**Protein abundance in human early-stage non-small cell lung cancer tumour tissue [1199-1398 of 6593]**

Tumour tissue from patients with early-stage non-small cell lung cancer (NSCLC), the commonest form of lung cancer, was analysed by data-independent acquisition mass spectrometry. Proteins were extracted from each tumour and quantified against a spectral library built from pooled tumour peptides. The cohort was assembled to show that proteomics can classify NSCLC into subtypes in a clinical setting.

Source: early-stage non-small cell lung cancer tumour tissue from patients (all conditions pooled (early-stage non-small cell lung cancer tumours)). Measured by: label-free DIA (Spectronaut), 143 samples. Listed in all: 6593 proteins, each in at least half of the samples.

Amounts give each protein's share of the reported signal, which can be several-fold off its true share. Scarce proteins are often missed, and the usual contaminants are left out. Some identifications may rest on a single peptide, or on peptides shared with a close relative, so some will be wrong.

gene_name	protein_id	description	amount (ppm)
IGHV3-73	A0A0B4J1V6	Immunoglobulin heavy variable 3-73	82
GNAS	ENSG00000087460.24	GNAS complex locus	82
MESD	Q14696	LRP chaperone MESD	82
ETF1	P62495	Eukaryotic peptide chain release factor subunit 1	82
DPP4	P27487	Dipeptidyl peptidase 4	82
ASS1	P00966	Argininosuccinate synthase	82
CRKL	P46109	Crk-like protein	81
TNPO1	Q92973	Transportin-1	81
MTCL2	O94964	Microtubule cross-linking factor 2	81
UPF1	Q92900	Regulator of nonsense transcripts 1	81
RSL1D1	O76021	Ribosomal L1 domain-containing protein 1	81
WIPI1	Q5MNZ9	WD repeat domain phosphoinositide-interacting protein 1	81
BLMH	Q13867	Bleomycin hydrolase	81
ASPM	Q8IZT6	Abnormal spindle-like microcephaly-associated protein	81
DDX18	Q9NVP1	ATP-dependent RNA helicase DDX18	81
DNM2	P50570	Dynamin-2	80
ATP5PD	O75947	ATP synthase peripheral stalk subunit d, mitochondrial	80
GPX4	P36969	Phospholipid hydroperoxide glutathione peroxidase GPX4	80
CAVIN3	Q969G5	Caveolae-associated protein 3	80
DDI2	Q5TDH0	Protein DDI1 homolog 2	80
TAF15	Q92804	TATA-binding protein-associated factor 2N	80
PABPC4	Q13310	Polyadenylate-binding protein 4	80
ILK	Q13418	Scaffold protein ILK	80
SAE1	Q9UBE0	SUMO-activating enzyme subunit 1	80
ATP5F1D	P30049	ATP synthase F(1) complex subunit delta, mitochondrial	80
PYCR2	Q96C36	Pyrroline-5-carboxylate reductase 2	80
UCHL1	P09936	Ubiquitin carboxyl-terminal hydrolase isozyme L1	80
ACO1	P21399	Cytoplasmic aconitate hydratase	80
MAT2A	P31153	S-adenosylmethionine synthase isoform type-2	80
RPL23	P62829	Large ribosomal subunit protein uL14	80
UBE2N	P61088	Ubiquitin-conjugating enzyme E2 N	79
SDF2L1	Q9HCN8	Stromal cell-derived factor 2-like protein 1	79
LMCD1	Q9NZU5	LIM and cysteine-rich domains protein 1	79
COPS4	Q9BT78	COP9 signalosome complex subunit 4	79
SEC61G	P60059	Protein transport protein Sec61 subunit gamma	79
FBLN2	P98095	Fibulin-2	79
MPDU1	O75352	Mannose-P-dolichol utilization defect 1 protein	79
CD59	P13987	CD59 glycoprotein	79
BCAT2	O15382	Branched-chain-amino-acid aminotransferase, mitochondrial	79
DCXR	Q7Z4W1	L-xylulose reductase	78
AFAP1	Q8N556	Actin filament-associated protein 1	78
SEC61A1	P61619	Protein transport protein Sec61 subunit alpha isoform 1	78
EML2	O95834	Echinoderm microtubule-associated protein-like 2	78
SMS	P52788	Spermine synthase	78
FAM120A	Q9NZB2	Constitutive coactivator of PPAR-gamma-like protein 1	78
AC233755.2	ENSG00000277856.1		78
NAA15	Q9BXJ9	N-alpha-acetyltransferase 15, NatA auxiliary subunit	78
EIF3F	O00303	Eukaryotic translation initiation factor 3 subunit F	78
SMARCA5	O60264	SWI/SNF-related matrix-associated actin-dependent regulator of chromatin subfamily A member 5	78
FKBP5	Q13451	Peptidyl-prolyl cis-trans isomerase FKBP5	78
TMEM205	Q6UW68	Transmembrane protein 205	78
FAH	P16930	Fumarylacetoacetase	78
HABP2	Q14520	Factor VII-activating protease	78
C1S	P09871	Complement C1s subcomponent	78
NIT2	Q9NQR4	Omega-amidase NIT2	78
LAMP1	P11279	Lysosome-associated membrane glycoprotein 1	78
PEPD	P12955	Xaa-Pro dipeptidase	78
DNAJA2	O60884	DnaJ homolog subfamily A member 2	78
MVD	P53602	Diphosphomevalonate decarboxylase	78
GCA	P28676	Grancalcin	78
AGRN	O00468	Agrin	78
SNX3	O60493	Sorting nexin-3	78
ZNF207	O43670	BUB3-interacting and GLEBS motif-containing protein ZNF207	77
DDX39B	Q13838	Spliceosome RNA helicase DDX39B	77
XPNPEP1	Q9NQW7	Xaa-Pro aminopeptidase 1	77
CILP2	Q8IUL8	Cartilage intermediate layer protein 2	77
TCEA1	P23193	Transcription elongation factor A protein 1	77
ERLIN1	O75477	Erlin-1	77
SLC25A4	P12235	ADP/ATP translocase 1	77
AIMP1	Q12904	Aminoacyl tRNA synthase complex-interacting multifunctional protein 1	77
MTCH2	Q9Y6C9	Mitochondrial carrier homolog 2	77
CMPK1	P30085	UMP-CMP kinase	76
ACTL6A	O96019	Actin-like protein 6A	76
CSDE1	O75534	Cold shock domain-containing protein E1	76
VMA21	Q3ZAQ7	Vacuolar ATPase assembly integral membrane protein VMA21	76
PRPF6	O94906	Pre-mRNA-processing factor 6	76
NAA50	Q9GZZ1	N-alpha-acetyltransferase 50	76
AL353572.3	ENSG00000283205.1		76
MOB1A/MOB1B	Q9H8S9	MOB kinase activator 1A	76
TM9SF4	Q92544	Transmembrane 9 superfamily member 4	76
PSMF1	Q92530	Proteasome inhibitor PI31 subunit	76
PIGA	P37287	Phosphatidylinositol N-acetylglucosaminyltransferase subunit A	76
VPS13D	Q5THJ4	Intermembrane lipid transfer protein VPS13D	76
LACTB	P83111	Serine beta-lactamase-like protein LACTB, mitochondrial	75
NUDT5	Q9UKK9	ADP-sugar pyrophosphatase	75
UBLCP1	Q8WVY7	Ubiquitin-like domain-containing CTD phosphatase 1	75
C5AR1	P21730	C5a anaphylatoxin chemotactic receptor 1	75
TACSTD2	P09758	Tumor-associated calcium signal transducer 2	75
FAM184B	Q9ULE4	Protein FAM184B	75
PSMB7	Q99436	Proteasome subunit beta type-7	75
KLK6	Q92876	Kallikrein-6	75
GFM1	Q96RP9	Elongation factor G, mitochondrial	75
PRPF19	Q9UMS4	Pre-mRNA-processing factor 19	75
LMO7	Q8WWI1	LIM domain only protein 7	75
MUC1	P15941	Mucin-1	75
TNS3	Q68CZ2	Tensin-3	75
PPT1	P50897	Palmitoyl-protein thioesterase 1	75
LETM1	O95202	Mitochondrial proton/calcium exchanger protein	74
BAX	Q07812	Apoptosis regulator BAX	74
SULT1A1	P50225	Sulfotransferase 1A1	74
PLOD2	O00469	Procollagen-lysine,2-oxoglutarate 5-dioxygenase 2	74
ALDH4A1	P30038	Delta-1-pyrroline-5-carboxylate dehydrogenase, mitochondrial	74
BRIP1	Q9BX63	Fanconi anemia group J protein	74
PSMB6	P28072	Proteasome subunit beta type-6	74
NAPRT	Q6XQN6	Nicotinate phosphoribosyltransferase	74
KARS1	Q15046	Lysine--tRNA ligase	74
NDUFS4	O43181	NADH dehydrogenase [ubiquinone] iron-sulfur protein 4, mitochondrial	74
APOD	P05090	Apolipoprotein D	73
IDS	P22304	Iduronate 2-sulfatase	73
CORO1C	Q9ULV4	Coronin-1C	73
AK1	P00568	Adenylate kinase isoenzyme 1	73
SPR	P35270	Sepiapterin reductase	73
RBBP7	Q16576	Histone-binding protein RBBP7	73
PRKAG1	P54619	5'-AMP-activated protein kinase subunit gamma-1	73
RAB6A	P20340	Ras-related protein Rab-6A	73
PDCD6	O75340	Programmed cell death protein 6	73
CRK	P46108	Adapter molecule crk	73
SNX6	Q9UNH7	Sorting nexin-6	73
DNAJB1	P25685	DnaJ homolog subfamily B member 1	73
DHCR24	Q15392	Delta(24)-sterol reductase	73
ATP5MG	O75964	ATP synthase F(0) complex subunit g, mitochondrial	73
GFUS	Q13630	GDP-L-fucose synthase	73
QARS1	P47897	Glutamine--tRNA ligase	73
SORD	Q00796	Sorbitol dehydrogenase	73
TSPO	P30536	Translocator protein	72
ADPRS	Q9NX46	ADP-ribosylhydrolase ARH3	72
CD163	Q86VB7	Scavenger receptor cysteine-rich type 1 protein M130	72
KCT2	Q8NC54	Keratinocyte-associated transmembrane protein 2	72
DDT	P30046	D-dopachrome decarboxylase	72
MX1	P20591	Interferon-induced GTP-binding protein Mx1	72
MAT2B	Q9NZL9	Methionine adenosyltransferase 2 subunit beta	72
KPNA6	O60684	Importin subunit alpha-7	72
ALDH18A1	P54886	Delta-1-pyrroline-5-carboxylate synthase	72
ENO2	P09104	Gamma-enolase	72
ATP1B3	P54709	Sodium/potassium-transporting ATPase subunit beta-3	72
CMBL	Q96DG6	Carboxymethylenebutenolidase homolog	72
JCHAIN	P01591	Immunoglobulin J chain	71
TFRC	P02786	Transferrin receptor protein 1	71
SPAG6	O75602	Sperm-associated antigen 6	71
C5	P01031	Complement C5	71
SLC34A2	O95436	Sodium-dependent phosphate transport protein 2B	71
IGKV1-17	P01599	Immunoglobulin kappa variable 1-17	71
SCN2A	Q99250	Sodium channel protein type 2 subunit alpha	71
AOC3	Q16853	Amine oxidase [copper-containing] 3	71
RRAS	P10301	Ras-related protein R-Ras	71
DDX3X	O00571	ATP-dependent RNA helicase DDX3X	71
SPCS2	Q15005	Signal peptidase complex subunit 2	71
ARAP1	Q96P48	Arf-GAP with Rho-GAP domain, ANK repeat and PH domain-containing protein 1	70
TIGD7	Q6NT04	Tigger transposable element-derived protein 7	70
SF3B2	Q13435	Splicing factor 3B subunit 2	70
DDX24	Q9GZR7	ATP-dependent RNA helicase DDX24	70
UBE2K	P61086	Ubiquitin-conjugating enzyme E2 K	70
IGLV1-51	P01701	Immunoglobulin lambda variable 1-51	70
ISG15	P05161	Ubiquitin-like protein ISG15	70
PITRM1	Q5JRX3	Presequence protease, mitochondrial	70
LTBP2	Q14767	Latent-transforming growth factor beta-binding protein 2	70
PPP1CC	P36873	Serine/threonine-protein phosphatase PP1-gamma catalytic subunit	70
CUTA	O60888	Protein CutA	70
ALOX5AP	P20292	Arachidonate 5-lipoxygenase-activating protein	70
KLK10	O43240	Kallikrein-10	70
CPVL	Q9H3G5	Probable serine carboxypeptidase CPVL	70
ATG3	Q9NT62	Ubiquitin-like-conjugating enzyme ATG3	69
ROMO1	P60602	Reactive oxygen species modulator 1	69
PAFAH1B3	Q15102	Platelet-activating factor acetylhydrolase IB subunit alpha1	69
GTPBP4	Q9BZE4	GTP-binding protein 4	69
SKP1	P63208	S-phase kinase-associated protein 1	69
MGA	Q8IWI9	MAX gene-associated protein	69
OPA1	O60313	Dynamin-like GTPase OPA1, mitochondrial	69
PIN1	Q13526	Peptidyl-prolyl cis-trans isomerase NIMA-interacting 1	69
UCHL5	Q9Y5K5	Ubiquitin carboxyl-terminal hydrolase isozyme L5	69
CSNK1D	P48730	Casein kinase I isoform delta	69
DNAJC3	Q13217	DnaJ homolog subfamily C member 3	69
DUSP3	P51452	Dual specificity protein phosphatase 3	69
NAE1	Q13564	NEDD8-activating enzyme E1 regulatory subunit	69
TXNDC12	O95881	Thioredoxin domain-containing protein 12	69
MAPK13	O15264	Mitogen-activated protein kinase 13	68
RP2	O75695	Protein XRP2	68
MBOAT7	Q96N66	Membrane-bound acylglycerophosphatidylinositol O-acyltransferase MBOAT7	68
ALDH3A2	P51648	Aldehyde dehydrogenase family 3 member A2	68
ACOT7	O00154	Cytosolic acyl coenzyme A thioester hydrolase	68
UBA5	Q9GZZ9	Ubiquitin-like modifier-activating enzyme 5	68
SNRPD2	P62316	Small nuclear ribonucleoprotein Sm D2	68
APOA2	P02652	Apolipoprotein A-II	68
ABCE1	P61221	ATP-binding cassette sub-family E member 1	68
CEP250	Q9BV73	Centrosome-associated protein CEP250	68
PAIP1	Q9H074	Polyadenylate-binding protein-interacting protein 1	68
RBBP9	O75884	Serine hydrolase RBBP9	68
MCM6	Q14566	DNA replication licensing factor MCM6	67
MMP12	P39900	Macrophage metalloelastase	67
AIP	O00170	AH receptor-interacting protein	67
WIZ	O95785	Protein Wiz	67
BLNK	Q8WV28	B-cell linker protein	67
ACSL3	O95573	Fatty acid CoA ligase Acsl3	67
PREP	P48147	Prolyl endopeptidase	67
AHNAK2	Q8IVF2	Protein AHNAK2	67
WDR77	Q9BQA1	Methylosome protein WDR77	67
CDK5RAP3	Q96JB5	CDK5 regulatory subunit-associated protein 3	67
SDC1	P18827	Syndecan-1	67
RCC1	P18754	Regulator of chromosome condensation	67
CPT1A	P50416	Carnitine O-palmitoyltransferase 1, liver isoform	67